Urinary TCA cycle acids in salt-insensitive adults on a low-sodium control diet

These 24-hour urine collections come from adults in the DASH-Sodium feeding trial who ate a typical Western-style control diet. Each participant went through low, intermediate and high sodium periods. This group showed little change in blood pressure between the low- and high-sodium periods. Urine was collected in the fourth week of the low-sodium period, acidified and measured with a targeted GC-MS panel of tricarboxylic acid cycle intermediates plus lactate.

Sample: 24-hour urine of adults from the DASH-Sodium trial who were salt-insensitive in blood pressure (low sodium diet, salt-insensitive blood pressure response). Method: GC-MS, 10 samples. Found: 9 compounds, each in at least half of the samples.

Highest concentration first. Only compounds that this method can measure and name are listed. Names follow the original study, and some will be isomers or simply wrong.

Rank,Metabolite
1,Citric acid
2,Isocitric acid
3,Lactic acid
4,cis-Aconitic acid
5,Succinic acid
6,2-Oxoglutaric acid
7,Malic acid
8,Fumaric acid
9,Oxaloacetic acid

Isocitrate, lactate and cis-aconitate follow well behind it. Oxaloacetate is the lowest, as expected for an unstable keto acid.